Gallus gallus MEA1 Male-enhanced antigen 1 [A0A1D5PZX0]

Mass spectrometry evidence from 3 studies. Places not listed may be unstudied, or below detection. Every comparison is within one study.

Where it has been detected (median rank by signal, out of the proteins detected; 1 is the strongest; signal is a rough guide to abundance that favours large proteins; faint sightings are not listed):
* midbrain: rank 2800 of 5800 (1 study)

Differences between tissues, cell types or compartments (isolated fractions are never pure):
* migrasomes (collagen) vs cell body, in Gallus gallus embryo cells: 1.8-fold higher (n=3)
* migrasomes (trypsin) vs cell body, in Gallus gallus embryo cells: 1.8-fold higher (n=2)

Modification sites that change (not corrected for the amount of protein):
* S100 phosphorylation (A0A1D5PZX0): 4 h incubation at 37.8 °C vs diapause, in chicken embryos (blastoderm): 1.4-fold lower (n=3)